== Macaca mulatta XPO1 (Exportin-1) ==

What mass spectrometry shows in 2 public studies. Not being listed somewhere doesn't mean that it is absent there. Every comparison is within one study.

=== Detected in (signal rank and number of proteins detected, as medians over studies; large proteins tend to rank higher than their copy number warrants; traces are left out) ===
ovary; no. 890 of 4400 (1 study)
pituitary gland; no. 1200 of 7200 (1 study)
seminal plasma; no. 600 of 1600 (1 study)
fallopian tube; no. 1200 of 6400 (1 study)
lung; no. 1300 of 6200 (1 study)
cecum; no. 1400 of 6500 (1 study)
uterus; no. 1200 of 4800 (1 study)
adrenal gland; no. 1400 of 7100 (1 study)
stomach; no. 1400 of 6600 (1 study)
spleen; no. 1400 of 6400 (1 study)
thymus; no. 1400 of 6800 (1 study)
aortic arch; no. 1400 of 4800 (1 study)
superior temporal gyrus; no. 1700 of 6000 (1 study)
hippocampus; no. 1700 of 5800 (1 study)
pancreas; no. 1600 of 5300 (1 study)
duodenum; no. 1800 of 5900 (1 study)
kidney; no. 1800 of 5900 (1 study)
hypothalamus; no. 1800 of 6100 (1 study)
supramarginal gyrus; no. 1900 of 6200 (1 study)
frontal pole; no. 1900 of 6000 (1 study)
carotid artery; no. 1800 of 4500 (1 study)
femoral vein; no. 1600 of 3300 (1 study)
ileocecum; no. 2100 of 5300 (1 study)
thyroid gland; no. 2100 of 5000 (1 study)
femoral artery; no. 1800 of 3500 (1 study)
facial skin; no. 1900 of 3400 (1 study)
skin of back; no. 2400 of 5300 (1 study)
liver; no. 3000 of 4900 (1 study)